Title: GAS2-like protein 2 (Gas2l2), Mus musculus

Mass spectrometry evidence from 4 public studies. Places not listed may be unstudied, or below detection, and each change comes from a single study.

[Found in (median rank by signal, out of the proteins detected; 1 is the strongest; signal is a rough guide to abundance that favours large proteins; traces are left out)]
• cortical GFP-negative cells — no. 1900 of 4700 (1 study)
• brain endothelial cells — no. 3000 of 7200 (1 study)
• lung — no. 5200 of 9400 (2 studies, 3600 to 6700)

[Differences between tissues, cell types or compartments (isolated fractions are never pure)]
• GFP-positive interneurons vs GFP-negative cells, both sham — Mus musculus — 2.8x lower (n=6)